Schizosaccharomyces pombe MYG1 protein C694.04c (SPAC694.04c) [Q9P7T6]

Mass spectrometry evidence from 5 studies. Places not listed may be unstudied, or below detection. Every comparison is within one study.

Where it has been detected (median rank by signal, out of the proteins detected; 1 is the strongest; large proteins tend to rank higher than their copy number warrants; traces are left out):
- cultured cells — rank 600 of 2400 (3 studies, 420 to 640)

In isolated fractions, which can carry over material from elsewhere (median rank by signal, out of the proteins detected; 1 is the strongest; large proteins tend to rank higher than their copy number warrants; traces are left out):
- cultured cells, culture medium — rank 800 of 2800 (1 study)

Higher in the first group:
- culture medium of Schizosaccharomyces pombe cells grown in defined synthetic medium for 12 h | phosphate starvation for 12 h vs phosphate-replete medium | 2.5× (n=3)

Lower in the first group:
- Schizosaccharomyces pombe whole-cell lysates | phosphate-free medium for 24 h vs before starvation | 1.4×